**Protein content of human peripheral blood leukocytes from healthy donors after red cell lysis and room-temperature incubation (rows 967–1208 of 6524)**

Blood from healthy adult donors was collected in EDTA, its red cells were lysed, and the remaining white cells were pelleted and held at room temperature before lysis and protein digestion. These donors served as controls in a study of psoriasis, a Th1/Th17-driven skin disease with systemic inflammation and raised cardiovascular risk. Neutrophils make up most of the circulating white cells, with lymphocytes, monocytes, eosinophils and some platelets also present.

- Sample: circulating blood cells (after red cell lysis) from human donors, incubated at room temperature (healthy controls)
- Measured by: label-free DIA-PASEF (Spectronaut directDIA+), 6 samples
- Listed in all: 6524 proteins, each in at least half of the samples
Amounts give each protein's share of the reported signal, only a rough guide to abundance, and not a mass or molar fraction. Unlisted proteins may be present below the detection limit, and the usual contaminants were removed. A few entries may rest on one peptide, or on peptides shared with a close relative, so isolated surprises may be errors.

| Rank | Gene name | Protein | Amount (ppm) |
| --- | --- | --- | --- |
| 967 | NCALD | Neurocalcin-delta | 110 |
| 968 | NAP1L4 | Nucleosome assembly protein 1-like 4 | 110 |
| 969 | BACC1 | BPTF-associated chromatin complex component 1 | 110 |
| 970 | GNA13 | Guanine nucleotide-binding protein subunit alpha-13 | 110 |
| 971 | CD14 | Monocyte differentiation antigen CD14 | 110 |
| 972 | HMGA1 | High mobility group protein HMG-I/HMG-Y | 110 |
| 973 | SRC | Proto-oncogene tyrosine-protein kinase Src | 110 |
| 974 | IFI16 | Gamma-interferon-inducible protein 16 | 110 |
| 975 | DCXR | L-xylulose reductase | 110 |
| 976 | MAN2B1 | Lysosomal alpha-mannosidase | 110 |
| 977 | MLEC | Malectin | 110 |
| 978 | FCER1G | High affinity immunoglobulin epsilon receptor subunit gamma | 110 |
| 979 | APAF1 | Apoptotic protease-activating factor 1 | 110 |
| 980 | UBE2K | Ubiquitin-conjugating enzyme E2 K | 110 |
| 981 | TAOK3 | Serine/threonine-protein kinase TAO3 | 100 |
| 982 | IST1 | IST1 homolog | 100 |
| 983 | HMGN4 | High mobility group nucleosome-binding domain-containing protein 4 | 100 |
| 984 | HMGB3 | High mobility group protein B3 | 100 |
| 985 | NCKAP1 | Nck-associated protein 1 | 100 |
| 986 | CZIB | CXXC motif containing zinc binding protein | 100 |
| 987 | SDCBP | Syntenin-1 | 100 |
| 988 | RTCB | RNA-splicing ligase RtcB homolog | 100 |
| 989 | SPCS1 | Signal peptidase complex subunit 1 | 100 |
| 990 | SNX3 | Sorting nexin-3 | 100 |
| 991 | ATP2A2 | Sarcoplasmic/endoplasmic reticulum calcium ATPase 2 | 100 |
| 992 | HEXA | Beta-hexosaminidase subunit alpha | 100 |
| 993 | USO1 | General vesicular transport factor p115 | 100 |
| 994 | MAP4 | Microtubule-associated protein | 100 |
| 995 | MMP25 | Matrix metalloproteinase-25 | 100 |
| 996 | MYO18A | Unconventional myosin-XVIIIa | 100 |
| 997 | PGP | Glycerol-3-phosphate phosphatase | 100 |
| 998 | NUDT5 | ADP-sugar pyrophosphatase | 100 |
| 999 | CNPY3 | Protein canopy homolog 3 | 100 |
| 1000 | ATP5PO | ATP synthase peripheral stalk subunit OSCP, mitochondrial | 100 |
| 1001 | HCFC1 | Host cell factor 1 | 100 |
| 1002 | DUSP8 | Dual specificity protein phosphatase 8 | 100 |
| 1003 | SH3GL1 | Endophilin-A2 | 100 |
| 1004 | CYFIP1 | Cytoplasmic FMR1-interacting protein 1 | 100 |
| 1005 | PFDN2 | Prefoldin subunit 2 | 100 |
| 1006 | PREX1 | Phosphatidylinositol 3,4,5-trisphosphate-dependent Rac exchanger 1 protein | 100 |
| 1007 | ARPC5L | Actin-related protein 2/3 complex subunit 5-like protein | 100 |
| 1008 | AK1 | Adenylate kinase isoenzyme 1 | 100 |
| 1009 | EIF4G2 | Eukaryotic translation initiation factor 4 gamma 2 | 100 |
| 1010 | ASAP1 | Arf-GAP with SH3 domain, ANK repeat and PH domain-containing protein 1 | 100 |
| 1011 | SORL1 | Sortilin-related receptor | 100 |
| 1012 | ATP6V1A | V-type proton ATPase catalytic subunit A | 100 |
| 1013 | LRRC59 | Leucine-rich repeat-containing protein 59 | 100 |
| 1014 | FHL1 | Four and a half LIM domains protein 1 | 100 |
| 1015 | CYFIP2 | Cytoplasmic FMR1-interacting protein 2 | 100 |
| 1016 | VPS35L | VPS35 endosomal protein-sorting factor-like | 100 |
| 1017 | PSMD2 | 26S proteasome non-ATPase regulatory subunit 2 | 100 |
| 1018 | MT-CO1 | Cytochrome c oxidase subunit 1 | 100 |
| 1019 | LNPK | Endoplasmic reticulum junction formation protein lunapark | 100 |
| 1020 | VWF | von Willebrand factor | 100 |
| 1021 | CCT7 | T-complex protein 1 subunit eta | 100 |
| 1022 | SLC35A4 | SLC35A4 upstream open reading frame protein | 100 |
| 1023 | SSBP1 | Single-stranded DNA-binding protein, mitochondrial | 100 |
| 1024 | FBL | rRNA 2'-O-methyltransferase fibrillarin | 100 |
| 1025 | RASGRP2 | RAS guanyl-releasing protein 2 | 99 |
| 1026 | ACP1 | Low molecular weight phosphotyrosine protein phosphatase | 99 |
| 1027 | EPB42 | Protein 4.2 | 99 |
| 1028 | RBBP4 | Histone-binding protein RBBP4 | 99 |
| 1029 | APPL1 | DCC-interacting protein 13-alpha | 99 |
| 1030 | HMGN1 | Non-histone chromosomal protein HMG-14 | 98 |
| 1031 | NASP | Nuclear autoantigenic sperm protein | 98 |
| 1032 | TMED10 | Transmembrane emp24 domain-containing protein 10 | 98 |
| 1033 | CNP | 2',3'-cyclic-nucleotide 3'-phosphodiesterase | 98 |
| 1034 | RPS27L | Ribosomal protein eS27-like | 98 |
| 1035 | ATP5MF | ATP synthase F(0) complex subunit f, mitochondrial | 98 |
| 1036 | CES1 | Liver carboxylesterase 1 | 98 |
| 1037 | RAB10 | Ras-related protein Rab-10 | 97 |
| 1038 | GMIP | GEM-interacting protein | 97 |
| 1039 | PPM1B | Protein phosphatase 1B | 97 |
| 1040 | PLCB2 | 1-phosphatidylinositol 4,5-bisphosphate phosphodiesterase beta-2 | 97 |
| 1041 | OGDH | 2-oxoglutarate dehydrogenase complex component E1 | 97 |
| 1042 | MYL9 | Myosin regulatory light polypeptide 9 | 97 |
| 1043 | CHRNE | Acetylcholine receptor subunit epsilon | 97 |
| 1044 | DCTN3 | Dynactin subunit 3 | 96 |
| 1045 | GNPDA1 | Glucosamine-6-phosphate deaminase 1 | 96 |
| 1046 | ACAP1 | Arf-GAP with coiled-coil, ANK repeat and PH domain-containing protein 1 | 96 |
| 1047 | SELENBP1 | Methanethiol oxidase | 96 |
| 1048 | HIDE1 | Protein HIDE1 | 96 |
| 1049 | HSD17B12 | Very-long-chain 3-oxoacyl-CoA reductase | 96 |
| 1050 | RPS15A | Small ribosomal subunit protein uS8 | 96 |
| 1051 | RASAL3 | RAS protein activator like-3 | 96 |
| 1052 | EEF1B2 | Elongation factor 1-beta | 96 |
| 1053 | ACAT2 | Acetyl-CoA acetyltransferase, cytosolic | 96 |
| 1054 | TMSB10 | Thymosin beta-10 | 95 |
| 1055 | UFD1 | Ubiquitin recognition factor in ER-associated degradation protein 1 | 95 |
| 1056 | EIF6 | Eukaryotic translation initiation factor 6 | 95 |
| 1057 | CCDC88B | Coiled-coil domain-containing protein 88B | 95 |
| 1058 | RUFY1 | RUN and FYVE domain-containing protein 1 | 95 |
| 1059 | BROX | BRO1 domain-containing protein BROX | 95 |
| 1060 | RPL15 | Large ribosomal subunit protein eL15 | 95 |
| 1061 | VAPB | Vesicle-associated membrane protein-associated protein B/C | 95 |
| 1062 | RPS27 | Small ribosomal subunit protein eS27 | 95 |
| 1063 | SMCHD1 | Structural maintenance of chromosomes flexible hinge domain-containing protein 1 | 95 |
| 1064 | PRPF8 | Pre-mRNA-processing-splicing factor 8 | 94 |
| 1065 | SRPRB | Signal recognition particle receptor subunit beta | 94 |
| 1066 | TMED9 | Transmembrane emp24 domain-containing protein 9 | 94 |
| 1067 | PIK3CD | Phosphatidylinositol 4,5-bisphosphate 3-kinase catalytic subunit delta isoform | 94 |
| 1068 | ARHGAP30 | Rho GTPase-activating protein 30 | 94 |
| 1069 | NSFL1C | NSFL1 cofactor p47 | 94 |
| 1070 | ATP5ME | ATP synthase F(0) complex subunit e, mitochondrial | 94 |
| 1071 | RPS5 | Small ribosomal subunit protein uS7 | 94 |
| 1072 | ATP8A1 | Phospholipid-transporting ATPase IA | 94 |
| 1073 | PTPN23 | Tyrosine-protein phosphatase non-receptor type 23 | 94 |
| 1074 | MOGS | Mannosyl-oligosaccharide glucosidase | 93 |
| 1075 | GP5 | Platelet glycoprotein V | 93 |
| 1076 | SCCPDH | Saccharopine dehydrogenase-like oxidoreductase | 93 |
| 1077 | IMMT | MICOS complex subunit MIC60 | 93 |
| 1078 | SYTL1 | Synaptotagmin-like protein 1 | 93 |
| 1079 | MAGT1 | Dolichyl-diphosphooligosaccharide--protein glycosyltransferase subunit MAGT1 | 93 |
| 1080 | MAT2B | Methionine adenosyltransferase 2 subunit beta | 93 |
| 1081 | PPIF | Peptidyl-prolyl cis-trans isomerase F, mitochondrial | 92 |
| 1082 | SF3A1 | Splicing factor 3A subunit 1 | 92 |
| 1083 | TRIM21 | E3 ubiquitin-protein ligase TRIM21 | 92 |
| 1084 | TGFBRAP1 | Transforming growth factor-beta receptor-associated protein 1 | 92 |
| 1085 | CYB5B | Cytochrome b5 type B | 92 |
| 1086 | ADGRE5 | Adhesion G protein-coupled receptor E5 | 91 |
| 1087 | EIF3B | Eukaryotic translation initiation factor 3 subunit B | 91 |
| 1088 | PARVB | Beta-parvin | 91 |
| 1089 | RPL5 | Large ribosomal subunit protein uL18 | 91 |
| 1090 | STAT1 | Signal transducer and activator of transcription 1-alpha/beta | 91 |
| 1091 | SERBP1 | SERPINE1 mRNA-binding protein 1 | 91 |
| 1092 | RRAGA | Ras-related GTP-binding protein A | 91 |
| 1093 | TARS1 | Threonine--tRNA ligase 1, cytoplasmic | 91 |
| 1094 | NBEAL2 | Neurobeachin-like protein 2 | 91 |
| 1095 | TMEM30A | Cell cycle control protein 50A | 91 |
| 1096 | TOP2B | DNA topoisomerase 2-beta | 90 |
| 1097 | SNRPF | Small nuclear ribonucleoprotein F | 90 |
| 1098 | CD2AP | CD2-associated protein | 90 |
| 1099 | RCSD1 | CapZ-interacting protein | 90 |
| 1100 | EIF3I | Eukaryotic translation initiation factor 3 subunit I | 90 |
| 1101 | CTSH | Pro-cathepsin H | 90 |
| 1102 | VAPA | Vesicle-associated membrane protein-associated protein A | 90 |
| 1103 | WDR44 | WD repeat-containing protein 44 | 90 |
| 1104 | C3 | Complement C3 | 89 |
| 1105 | MOB4 | MOB-like protein phocein | 89 |
| 1106 | GRK6 | G protein-coupled receptor kinase 6 | 89 |
| 1107 | CD55 | Complement decay-accelerating factor | 89 |
| 1108 | CCAR2 | Cell cycle and apoptosis regulator protein 2 | 89 |
| 1109 | PDHA1 | Pyruvate dehydrogenase E1 component subunit alpha, somatic form, mitochondrial | 89 |
| 1110 | HSD17B4 | Peroxisomal multifunctional enzyme type 2 | 89 |
| 1111 | HYOU1 | Hypoxia up-regulated protein 1 | 89 |
| 1112 | EWSR1 | RNA-binding protein EWS | 89 |
| 1113 | EIF1AX | Eukaryotic translation initiation factor 1A, X-chromosomal | 89 |
| 1114 | GNAQ | Guanine nucleotide-binding protein G(q) subunit alpha | 89 |
| 1115 | PCYOX1 | Prenylcysteine oxidase 1 | 89 |
| 1116 | FEN1 | Flap endonuclease 1 | 89 |
| 1117 | EIF2S1 | Eukaryotic translation initiation factor 2 subunit 1 | 88 |
| 1118 | SNRNP200 | U5 small nuclear ribonucleoprotein 200 kDa helicase | 88 |
| 1119 | ETF1 | Eukaryotic peptide chain release factor subunit 1 | 88 |
| 1120 | SLK | STE20-like serine/threonine-protein kinase | 88 |
| 1121 | PGRMC1 | Membrane-associated progesterone receptor component 1 | 88 |
| 1122 | KARS1 | Lysine--tRNA ligase | 88 |
| 1123 | PSMD11 | 26S proteasome non-ATPase regulatory subunit 11 | 88 |
| 1124 | NQO2 | Ribosyldihydronicotinamide dehydrogenase [quinone] | 88 |
| 1125 | ELOB | Elongin-B | 88 |
| 1126 | EIF3K | Eukaryotic translation initiation factor 3 subunit K | 88 |
| 1127 | DPYD | Dihydropyrimidine dehydrogenase [NADP(+)] | 88 |
| 1128 | CD46 | Membrane cofactor protein | 88 |
| 1129 | CTSB | Cathepsin B | 88 |
| 1130 | CAMK2G | Calcium/calmodulin-dependent protein kinase type II subunit gamma | 88 |
| 1131 | FTL | Ferritin light chain | 88 |
| 1132 | SYNGR2 | Synaptogyrin-2 | 87 |
| 1133 | OTOG | Otogelin | 87 |
| 1134 | COPS4 | COP9 signalosome complex subunit 4 | 87 |
| 1135 | PECAM1 | Platelet endothelial cell adhesion molecule | 87 |
| 1136 | OSCAR | Osteoclast-associated immunoglobulin-like receptor | 87 |
| 1137 | E5RI56 | S-phase kinase-associated protein 1 | 87 |
| 1138 | AKR1A1 | Aldo-keto reductase family 1 member A1 | 87 |
| 1139 | PKN1 | Serine/threonine-protein kinase N1 | 87 |
| 1140 | CBL | E3 ubiquitin-protein ligase CBL | 87 |
| 1141 | IL18 | Interleukin-18 | 87 |
| 1142 | ARHGEF6 | Rho guanine nucleotide exchange factor 6 | 87 |
| 1143 | RPS6KA3 | Ribosomal protein S6 kinase alpha-3 | 86 |
| 1144 | BZW1 | eIF5-mimic protein 2 | 86 |
| 1145 | PPP3R1 | Calcineurin subunit B type 1 | 86 |
| 1146 | GGCT | Gamma-glutamylcyclotransferase | 86 |
| 1147 | NOP58 | Nucleolar protein 58 | 86 |
| 1148 | CALD1 | Caldesmon | 86 |
| 1149 | EIF5B | Eukaryotic translation initiation factor 5B | 86 |
| 1150 | TPT1 | Translationally-controlled tumor protein | 86 |
| 1151 | CD48 | CD48 antigen | 86 |
| 1152 | VPS29 | Vacuolar protein sorting-associated protein 29 | 86 |
| 1153 | PSMD12 | 26S proteasome non-ATPase regulatory subunit 12 | 86 |
| 1154 | NCK1 | SH2/SH3 adapter protein NCK1 | 86 |
| 1155 | CYTH1 | Cytohesin 1 | 86 |
| 1156 | ADA | Adenosine deaminase | 86 |
| 1157 | PDHB | Pyruvate dehydrogenase E1 component subunit beta, mitochondrial | 85 |
| 1158 | PRKCB | Protein kinase C beta type | 85 |
| 1159 | RPLP1 | Large ribosomal subunit protein P1 | 85 |
| 1160 | EIF4H | Eukaryotic translation initiation factor 4H | 85 |
| 1161 | HNRNPUL1 | Heterogeneous nuclear ribonucleoprotein U-like protein 1 | 85 |
| 1162 | RASSF2 | Ras association domain-containing protein 2 | 85 |
| 1163 | UNC93B1 | Protein unc-93 homolog B1 | 85 |
| 1164 | GMPPA | Mannose-1-phosphate guanylyltransferase regulatory subunit alpha | 85 |
| 1165 | CLIC4 | Chloride intracellular channel protein 4 | 85 |
| 1166 | NCSTN | Nicastrin | 85 |
| 1167 | ATP6V1E1 | V-type proton ATPase subunit E 1 | 84 |
| 1168 | EIF3D | Eukaryotic translation initiation factor 3 subunit D | 84 |
| 1169 | ISOC1 | Isochorismatase domain-containing protein 1 | 84 |
| 1170 | FBP1 | Fructose-1,6-bisphosphatase 1 | 84 |
| 1171 | RPL30 | Large ribosomal subunit protein eL30 | 84 |
| 1172 | LAP3 | Cytosol aminopeptidase | 84 |
| 1173 | RABL3 | Rab-like protein 3 | 84 |
| 1174 | RPS3A | Small ribosomal subunit protein eS1 | 84 |
| 1175 | SUCLG1 | Succinate--CoA ligase [ADP/GDP-forming] subunit alpha, mitochondrial | 84 |
| 1176 | STRAP | Serine-threonine kinase receptor-associated protein | 83 |
| 1177 | LRRFIP2 | Leucine-rich repeat flightless-interacting protein 2 | 83 |
| 1178 | CPSF3 | Cleavage and polyadenylation specificity factor subunit 3 | 83 |
| 1179 | XPO1 | Exportin-1 | 83 |
| 1180 | TMX4 | Thioredoxin-related transmembrane protein 4 | 83 |
| 1181 | ROCK2 | Rho-associated protein kinase 2 | 83 |
| 1182 | EPS15 | Epidermal growth factor receptor substrate 15 | 83 |
| 1183 | RPS17 | Small ribosomal subunit protein eS17 | 83 |
| 1184 | AP2M1 | AP-2 complex subunit mu | 83 |
| 1185 | XPO7 | Exportin-7 | 83 |
| 1186 | HPSE | Heparanase | 83 |
| 1187 | ATP5F1C | ATP synthase F(1) complex subunit gamma, mitochondrial | 82 |
| 1188 | MPST | 3-mercaptopyruvate sulfurtransferase | 82 |
| 1189 | RAB35 | Ras-related protein Rab-35 | 82 |
| 1190 | TMED5 | Transmembrane emp24 domain-containing protein 5 | 82 |
| 1191 | UBA6 | Ubiquitin-like modifier-activating enzyme 6 | 82 |
| 1192 | PPA1 | Inorganic pyrophosphatase | 82 |
| 1193 | FARSB | Phenylalanine--tRNA ligase beta subunit | 82 |
| 1194 | HNRNPH3 | Heterogeneous nuclear ribonucleoprotein H3 | 82 |
| 1195 | PRDX4 | Peroxiredoxin-4 | 82 |
| 1196 | ASL | Argininosuccinate lyase | 82 |
| 1197 | GSDMD | Gasdermin-D | 82 |
| 1198 | SCP2 | Sterol carrier protein 2 | 82 |
| 1199 | SPN | Leukosialin | 81 |
| 1200 | MARCKS | Myristoylated alanine-rich C-kinase substrate | 81 |
| 1201 | APEX2 | DNA-(apurinic or apyrimidinic site) endonuclease 2 | 81 |
| 1202 | OSTC | Oligosaccharyltransferase complex subunit OSTC | 81 |
| 1203 | HDHD5 | Haloacid dehalogenase-like hydrolase domain-containing 5 | 81 |
| 1204 | TPR | Nucleoprotein TPR | 81 |
| 1205 | RPL14 | Large ribosomal subunit protein eL14 | 81 |
| 1206 | IARS1 | Isoleucine--tRNA ligase, cytoplasmic | 81 |
| 1207 | ECH1 | Delta(3,5)-Delta(2,4)-dienoyl-CoA isomerase, mitochondrial | 80 |
| 1208 | RAB4B | Ras-related protein Rab-4B | 80 |